**Sus scrofa Sulfotransferase (SULT1C2) [I3L9A0]**

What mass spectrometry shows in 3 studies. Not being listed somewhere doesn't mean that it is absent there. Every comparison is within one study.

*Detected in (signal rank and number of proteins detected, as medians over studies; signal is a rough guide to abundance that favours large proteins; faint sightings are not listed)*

stomach pylorus [no. 490 of 3000 (1 study)]
kidney [no. 1300 of 3300 (1 study)]
liver [no. 2200 of 5600 (1 study)]